C8B (Complement component C8 beta chain), Macaca mulatta

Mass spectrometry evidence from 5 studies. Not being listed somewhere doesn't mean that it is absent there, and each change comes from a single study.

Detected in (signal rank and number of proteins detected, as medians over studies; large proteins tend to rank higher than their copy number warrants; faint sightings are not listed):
• cerebrospinal fluid	rank 160 of 750 (1 study)
• seminal plasma	rank 360 of 1600 (1 study)
• aortic arch	rank 750 of 4800 (1 study)
• femoral artery	rank 1100 of 3500 (1 study)
• uterus	rank 1400 of 4800 (1 study)
• skin of back	rank 1800 of 5300 (1 study)
• ovary	rank 1600 of 4400 (1 study)
• femoral vein	rank 1500 of 3300 (1 study)
• thyroid gland	rank 2300 of 5000 (1 study)
• facial skin	rank 2000 of 3400 (1 study)
• lung	rank 2900 of 6200 (1 study)
• pituitary gland	rank 3200 of 7200 (1 study)
• heart	rank 2200 of 3300 (1 study)
• carotid artery	rank 2600 of 4500 (1 study)
• liver	rank 2800 of 4900 (1 study)
• stomach	rank 3600 of 6600 (1 study)
• fallopian tube	rank 4000 of 6400 (1 study)

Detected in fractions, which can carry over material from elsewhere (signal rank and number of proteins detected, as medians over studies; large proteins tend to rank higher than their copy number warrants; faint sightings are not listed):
• amniotic fluid, depleted of abundant proteins	rank 98 of 1300 (1 study)
• blood plasma, depleted of abundant proteins	rank 52 of 300 (1 study)

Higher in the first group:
• elderly (23-27 years) vs juvenile (3 years) — aortic arch of female rhesus macaques — 9.9x (n=4)
• elderly (23-27 years) vs young adult (7-8 years) — aortic arch of female rhesus macaques — 5.3x (n=4)